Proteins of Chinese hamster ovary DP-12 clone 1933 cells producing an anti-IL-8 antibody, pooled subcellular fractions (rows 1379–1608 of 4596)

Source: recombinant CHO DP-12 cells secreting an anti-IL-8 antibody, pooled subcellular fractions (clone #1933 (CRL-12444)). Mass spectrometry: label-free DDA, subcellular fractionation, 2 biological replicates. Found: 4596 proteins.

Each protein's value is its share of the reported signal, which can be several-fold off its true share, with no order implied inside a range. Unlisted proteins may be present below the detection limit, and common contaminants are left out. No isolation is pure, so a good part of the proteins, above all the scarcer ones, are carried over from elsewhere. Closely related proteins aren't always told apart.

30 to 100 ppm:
gene,accession,name
ABCB1,P21448,ATP-dependent translocase ABCB1
FTSJ3,G3HCU9,pre-rRNA processing protein FTSJ3
H671_1g1184,G3HP03,RNA-binding protein EWS
H671_1g1505,G3HR61,60S ribosomal protein L7-like 1
H671_1g1639,G3H4I1,Ras-related protein Rab-8A
H671_1g2072,G3HFN7,Pyridoxal-dependent decarboxylase domain-containing protein 1
H671_1g2303,G3GZ95,V-type proton ATPase subunit F
H671_1g2566,G3HVZ4,60S ribosomal protein L23a
H671_1g2830,G3HHK0,28S ribosomal protein S31
H671_1g3059,G3H2U6,Splicing factor 3B subunit 4
H671_1g3094,G3HMC7,Protein TBRG4
H671_1g3110,G3GWE6,Cell growth-regulating nucleolar protein
H671_1g3226,G3HQT0,Proteasome subunit beta type
H671_2g6290,G3HU24,Aflatoxin B1 aldehyde reductase member 2
H671_3g10127,G3I2H2,39S ribosomal protein L11
H671_3g11184,G3I0A8,Glycine cleavage system H protein
H671_3g8549,G3HUH9,Coiled-coil domain-containing protein 90B
H671_3g9056,G3I4G8,BolA-like protein 2
H671_3g9881,G3I3H0,Glutamate carrier 1
H671_3g9974,G3HCV7,Deoxyhypusine synthase
H671_4g11851,G3H3P8,Beta-hexosaminidase
H671_4g11931,G3HFZ9,Crk-like protein
H671_4g12021,G3HEN4,39S ribosomal protein L40
H671_4g12051,G3H2H8,Import inner membrane translocase subunit Tim8 B-like protein
I79_000007,G3GR64,Inter-alpha-trypsin inhibitor heavy chain H5
I79_000077,G3GRD4,"MOSC domain-containing protein 2, mitochondrial"
I79_000115,G3GRG9,Ras GTPase-activating protein-binding protein 1
I79_000180,G3GRM7,Myosin-Ie
I79_000194,G3GRQ1,Tubulin beta-3 chain
I79_000301,G3GRZ4,Plexin-A1
I79_000382,G3GS69,"FERM, RhoGEF and pleckstrin domain-containing protein 1"
I79_000612,G3GSJ7,"D-beta-hydroxybutyrate dehydrogenase, mitochondrial"
I79_000734,G3GSW2,"28S ribosomal protein S22, mitochondrial"
I79_001015,G3GTN0,Low-density lipoprotein receptor-related protein 8
I79_001043,G3GTQ6,Galectin
I79_001190,G3GU41,Putative RNA-binding protein 19
I79_001216,G3GU64,Heat shock protein beta-8
I79_001409,G3GUP2,Prolyl 3-hydroxylase 3
I79_001551,G3GV24,Kinesin-like protein
I79_001695,G3GVF8,Mitotic spindle assembly checkpoint protein MAD1
I79_001795,G3GVP7,ADP-sugar pyrophosphatase
I79_001865,G3GVW1,Protein transport protein Sec23B
I79_002097,G3GWH3,Proteasome maturation protein
I79_002177,G3GWP7,Calcium/calmodulin-dependent protein kinase type II gamma chain
I79_002223,G3GWU0,Syntaxin-16
I79_002252,G3GWW7,"Cytochrome b-c1 complex subunit Rieske, mitochondrial"
I79_002356,G3GX44,Protein SEC13-like
I79_002415,G3GXC5,Tether containing UBX domain for GLUT4
I79_002454,G3GXG4,Lanosterol 14-alpha demethylase
I79_002615,G3GXW9,SAM domain and HD domain-containing protein 1
I79_002870,G3GYJ1,Rho GTPase-activating protein 1
I79_002880,G3GYK0,Protein kinase C and casein kinase II substrate protein 3
I79_003040,G3GYZ0,Dihydrolipoamide acetyltransferase component of pyruvate dehydrogenase complex
I79_003077,G3GZ26,LYR motif-containing protein 4
I79_003155,G3GZ72,Coatomer subunit gamma
I79_003195,G3GZD2,Phosphoglucomutase-1
I79_003416,G3GZW7,RRP12-like protein
I79_003679,G3H0L7,Squalene synthetase
I79_003758,G3H0T9,Huntingtin-interacting protein K
I79_003849,G3H125,Amino acid transporter
I79_003880,G3H156,Prefoldin subunit 4
I79_003965,G3H1E0,"28S ribosomal protein S23, mitochondrial"
I79_004040,G3H1N0,Synaptojanin-2-binding protein
I79_004137,G3H1V2,Protein lunapark
I79_004192,G3H1Z3,"ATPase inhibitor, mitochondrial"
I79_004261,G3H290,Acyl-CoA dehydrogenase family member 10
I79_004280,G3H2A9,Actin-related protein 2/3 complex subunit 3
I79_004567,G3H2W4,"Threonyl-tRNA synthetase, mitochondrial"
I79_004587,G3H2Y2,Protein prune-like
I79_004639,G3H331,Ras GTPase-activating-like protein IQGAP2
I79_004696,G3H381,Kinesin light chain 1
I79_005485,G3H5A7,Tight junction protein ZO-1
I79_005547,G3H5G6,Thioredoxin-like protein 1
I79_005753,G3H604,Alpha-galactosidase A
I79_005783,G3H633,SNW domain-containing protein 1
I79_005837,G3H683,Small subunit processome component 20-like
I79_006174,G3H748,Aminopeptidase
I79_006305,G3H7H4,Protein transport protein Sec61 subunit beta
I79_006358,G3H7M3,Adenylosuccinate synthetase
I79_006480,G3H7Y4,Astrocytic phosphoprotein PEA-15
I79_006706,G3H8K3,"RNA-binding motif, single-stranded-interacting protein 1"
I79_006816,G3H8V5,Carboxypeptidase
I79_007261,G3HA21,NADPH--cytochrome P450 reductase
I79_007264,G3HA24,Heat shock protein beta-1
I79_007325,G3HA80,Protein sel-1-like 1
I79_007438,G3HAI3,Follistatin-related protein 1
I79_007552,G3HAU3,Tetratricopeptide repeat protein 35
I79_007614,G3HB02,Nucleolar protein 10
I79_007653,G3HB38,Putative ATP-dependent RNA helicase DDX47
I79_007657,G3HB42,Heme-binding protein 1
I79_008037,G3HBZ8,Ubiquitin-associated protein 2-like
I79_008064,G3HC20,Chromatin target of PRMT1 protein isoform X2
I79_008172,G3HCG2,Perilipin
I79_008229,G3HCL8,Cdc42-interacting protein 4
I79_008317,G3HCV0,ATP-dependent RNA helicase DDX42
I79_008384,G3HD12,cAMP-dependent protein kinase catalytic subunit alpha
I79_008395,G3HD22,"Trans-2,3-enoyl-CoA reductase"
I79_008482,G3HDA3,Leukocyte surface antigen CD47
I79_008493,G3HDB3,"Splicing factor, arginine/serine-rich 6"
I79_008542,G3HDD8,Importin-4
I79_008723,G3HDV7,Leucine-rich repeat-containing protein 16A
I79_008770,G3HE01,"NADH dehydrogenase [ubiquinone] iron-sulfur protein 4, mitochondrial"
I79_008800,G3HE29,DnaJ-like subfamily C member 2
I79_008811,G3HE39,Oxidoreductase HTATIP2
I79_008978,G3HEJ4,Neogenin
I79_009089,G3HEU2,Tyrosine-protein phosphatase non-receptor type 1
I79_009204,G3HF51,Mediator of RNA polymerase II transcription subunit 16
I79_009745,G3HGK7,"Acylglycerol kinase, mitochondrial"
I79_009873,G3HGX9,YTH domain family protein 1
I79_010204,G3HHU4,Signal recognition particle 14 kDa protein
I79_010238,G3HHX7,Superkiller viralicidic activity 2-like 2
I79_010647,G3HJ13,LIM and senescent cell antigen-like-containing domain protein
I79_010752,G3HJB0,Alpha-actinin-4
I79_011150,G3HKD0,Peptidyl-prolyl cis-trans isomerase
I79_011483,G3HL97,Ras-related protein Rap-2b
I79_011518,G3HLD0,Lactoylglutathione lyase
I79_011612,G3HLM2,Glycylpeptide N-tetradecanoyltransferase 1
I79_011632,G3HLP2,CAP-Gly domain-containing linker protein 2
I79_011661,G3HLR7,Adenosine deaminase
I79_011694,G3HLU9,Junction plakoglobin
I79_011862,G3HMB1,Putative ATP-dependent RNA helicase DDX56
I79_012143,G3HN13,Stomatin-like protein 2
I79_012288,G3HNF0,RNA-binding protein 25
I79_012582,G3HP76,"Hydroxymethylglutaryl-CoA synthase, mitochondrial"
I79_012584,G3HP78,Neurogenic locus notch-like protein 2
I79_012692,G3HPI0,40S ribosomal protein S4
I79_012713,G3HPJ9,Regulator of differentiation 1
I79_012731,G3HPL6,BAT2 domain-containing protein 1
I79_012757,G3HPP2,4-trimethylaminobutyraldehyde dehydrogenase
I79_012879,G3HPZ2,S-adenosylmethionine synthase
I79_012945,G3HQ51,"[Pyruvate dehydrogenase [lipoamide]] kinase isozyme 3, mitochondrial"
I79_012981,G3HQ86,BH3-interacting domain death agonist
I79_013020,G3HQC3,Calcium-transporting ATPase
I79_013106,G3HQK2,3-keto-steroid reductase
I79_013171,G3HQR5,"H-2 class I histocompatibility antigen, D-37 alpha chain"
I79_013185,G3HQS9,Antigen peptide transporter 1
I79_013455,G3HRI3,Mitochondrial import inner membrane translocase subunit Tim10
I79_013513,G3HRK8,Partner of Y14 and mago
I79_014051,G3HT37,Acyl-CoA-binding domain-containing protein 5
I79_014208,G3HTI3,Putative G-protein coupled receptor 111
I79_014229,G3HTK1,Mitochondrial import inner membrane translocase subunit TIM14
I79_014256,G3HTM8,Transmembrane emp24 domain-containing protein 7
I79_014328,G3HTU8,Galactokinase
I79_014356,G3HTX6,Phosphoribosyl pyrophosphate synthetase-associated protein 1
I79_014744,G3HUX4,Ubiquitin carboxyl-terminal hydrolase 14
I79_014826,G3HV49,"UPF0160 protein MYG1, mitochondrial"
I79_015117,G3HVX3,Transmembrane glycoprotein NMB
I79_015425,G3HWP7,FACT complex subunit SPT16
I79_015434,G3HWQ6,Protein SOLO
I79_015441,G3HWS9,Phosphatidylinositide phosphatase SAC1
I79_015674,G3HXF2,Ras-related protein Rab-23
I79_015746,G3HXL9,AP2-associated protein kinase 1
I79_015848,G3HXT4,Protein kinase C and casein kinase substrate in neurons protein 2
I79_016239,G3HYU7,Exportin-5
I79_016323,G3HZ28,Twisted gastrulation protein-like 1
I79_016370,G3HZ74,Glutaredoxin-related protein 5
I79_016641,G3HZX7,Apoptosis regulator BAX
I79_016665,G3I000,Aldehyde dehydrogenase family 16 member A1
I79_016687,G3I015,NAD(P)H dehydrogenase [quinone] 1
I79_016731,G3I055,Bromodomain and WD repeat-containing protein 1
I79_016805,G3I0C6,Cullin-5
I79_016910,G3I0M2,Platelet-activating factor acetylhydrolase IB subunit gamma
I79_016943,G3I0Q4,Platelet-activating factor acetylhydrolase IB subunit beta
I79_017135,G3I185,Ras-related protein Rab-9A
I79_017158,G3I1A6,Tyrosine-protein phosphatase non-receptor type substrate 1
I79_017327,G3I1R1,Transmembrane protein 55B
I79_017328,G3I1R2,Purine nucleoside phosphorylase
I79_017721,G3I2S7,RNA-binding protein with serine-rich domain 1
I79_017808,G3I308,26S proteasome non-ATPase regulatory subunit 2
I79_017884,G3I383,"ATP synthase subunit f, mitochondrial"
I79_017921,G3I3B7,Ribonucleoside-diphosphate reductase
I79_018102,G3I3T4,Complement component C1q receptor
I79_018113,G3I3U5,Nidogen-1
I79_018128,G3I3W0,Calponin
I79_018150,G3I3X9,"NADH dehydrogenase [ubiquinone] iron-sulfur protein 8, mitochondrial"
I79_018158,G3I3Y7,Glutathione S-transferase P 2
I79_018296,G3I4B9,Mps one binder kinase activator-like 1A
I79_018326,G3I4E8,"Fatty acid-binding protein, adipocyte"
I79_018636,G3I592,NADH dehydrogenase [ubiquinone] 1 alpha subcomplex subunit 2
I79_018639,G3I595,"Histidyl-tRNA synthetase, cytoplasmic"
I79_018676,G3I5D2,NADH dehydrogenase [ubiquinone] 1 subunit C2
I79_018685,G3I5E0,Methylosome subunit pICln
I79_018763,G3I5L0,Liver carboxylesterase 4
I79_018851,G3I5U3,Striatin-4
I79_018852,G3I5U4,Amino acid transporter
I79_019189,G3I6R2,"Cytochrome c oxidase subunit 6A1, mitochondrial"
I79_019230,G3I6V2,"Inositol 1,4,5-trisphosphate receptor type 3"
I79_019450,G3I7G1,Calpain-5
I79_019480,G3I7I9,Dolichyl-diphosphooligosaccharide--protein glycosyltransferase subunit STT3A
I79_019604,G3I7V5,"39S ribosomal protein L53, mitochondrial"
I79_019736,G3I873,Ubiquitin thioesterase OTUB1
I79_019745,G3I883,Phosphoinositide phospholipase C
I79_019794,G3I8D0,Suppressor of G2 allele of SKP1-like
I79_019992,G3I8W0,WD40 repeat-containing protein SMU1
I79_020027,G3I8Z3,TBC1 domain family member 20
I79_020104,G3I970,Porphobilinogen deaminase
I79_020261,G3I9L2,Sialidase-2
I79_020674,G3IAP8,Dehydrogenase/reductase SDR family member 7
I79_021035,G3IBK9,Rab GDP dissociation inhibitor
I79_021166,G3IBY2,Syntaxin-7
I79_021203,G3IC16,Cysteine-rich with EGF-like domain protein 2
I79_021312,G3ICB9,Nucleolysin TIAR
I79_021504,G3ICV1,"Phosphatidylinositol-3,4,5-trisphosphate 5-phosphatase 2"
I79_021857,G3IDS4,Rho-related GTP-binding protein RhoC
I79_021878,G3IDU1,Zinc transporter ZIP10
I79_021967,G3IE25,Clathrin light chain
I79_022214,G3IER2,Cleavage and polyadenylation specificity factor subunit 7
I79_022469,G3IFE7,Phosphoglucomutase-2
I79_022902,G3IGI5,Pumilio domain-containing protein KIAA0020-like
I79_023171,G3IH84,Arylsulfatase A
I79_023216,G3IHC7,Protein arginine N-methyltransferase 1
I79_023220,G3IHD1,Ras-related protein R-Ras
I79_023268,G3IHH8,Disintegrin and metalloproteinase domain-containing protein 17
I79_023452,G3IHZ2,COP9 signalosome complex subunit 8
I79_023644,G3IIH3,Eukaryotic translation initiation factor 4E
I79_023763,G3IIT6,"Cysteinyl-tRNA synthetase, cytoplasmic"
I79_023780,G3IIV2,ADP-ribosylation factor-binding protein GGA2
I79_023811,G3IIY3,Beta-arrestin-1
I79_024205,G3IK12,Long-chain-fatty-acid--CoA ligase 3
I79_024525,G3IKX0,WD repeat-containing protein 81
I79_024752,G3ILI6,26S proteasome non-ATPase regulatory subunit 3
I79_024870,G3ILU8,RNA polymerase II-associated protein 3
I79_025070,G3IMD1,S-(hydroxymethyl)glutathione dehydrogenase
I79_025098,G3IMF9,Solute carrier family 12 member 7
I79_025113,G3IMH4,Sphingomyelin phosphodiesterase
I79_025142,G3IMK2,Tight junction protein ZO-2
I79_025284,G3IMX9,von Willebrand factor A domain-containing protein 5A
ITPA,G3H436,Inosine triphosphate pyrophosphatase
MAP2K1,Q63980,Dual specificity mitogen-activated protein kinase kinase 1
SRI,P05044,Sorcin